# ADD2 – Adducin 2, Sus scrofa [I3L5B0]

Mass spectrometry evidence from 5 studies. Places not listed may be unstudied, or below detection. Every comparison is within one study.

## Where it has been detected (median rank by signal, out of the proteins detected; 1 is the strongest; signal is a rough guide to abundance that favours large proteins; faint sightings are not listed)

cerebral cortex	#220 of 4600 (1 study)
caudate nucleus	#280 of 5100 (1 study)
lung	#1300 of 4600 (1 study)
right atrium	#2000 of 5200 (1 study)
endometrium	#2000 of 5100 (1 study)
lung	#3000 of 6100 (1 study)